Title: Fjoh_2778, DUF2911 domain-containing protein in Flavobacterium johnsoniae

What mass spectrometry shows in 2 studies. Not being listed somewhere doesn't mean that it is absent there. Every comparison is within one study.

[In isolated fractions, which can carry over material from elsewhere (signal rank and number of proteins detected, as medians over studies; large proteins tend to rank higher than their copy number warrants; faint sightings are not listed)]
* cultured cells, outer membrane — no. 190 of 1800 (1 study)
* cultured cells, soluble fraction — no. 340 of 2400 (1 study)
* cultured cells, culture medium — no. 340 of 1200 (1 study)